# smc6 – Structural maintenance of chromosomes protein 6 in Xenopus laevis

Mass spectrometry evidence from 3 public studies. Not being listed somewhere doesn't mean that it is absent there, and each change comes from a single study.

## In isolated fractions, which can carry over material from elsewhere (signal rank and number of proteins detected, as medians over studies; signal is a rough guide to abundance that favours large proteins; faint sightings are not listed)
egg extract, chromatin | no. 110 of 1100 (2 studies, 50 to 180)

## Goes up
UV-C (2000 J/m2) treated vs untreated sperm chromatin, both in mock-depleted extract [chromatin-bound proteins from sperm chromatin incubated in Xenopus laevis egg extract]: 2.5x (n=4)
Polk depletion vs mock depletion, on UV-C treated sperm chromatin [chromatin-bound proteins from sperm chromatin incubated in Xenopus laevis egg extract]: 1.6x (n=4)

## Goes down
dexamethasone (48 h) vs not induced [Xenopus laevis A6-MCI kidney epithelial cells (inducible Multicilin)]: 1.6x (n=3)
dexamethasone (72 h) vs not induced [Xenopus laevis A6-MCI kidney epithelial cells (inducible Multicilin)]: 2.1x (n=3)
Rev1 depletion vs mock depletion, on UV-C treated sperm chromatin [chromatin-bound proteins from sperm chromatin incubated in Xenopus laevis egg extract]: 1.6x (n=4)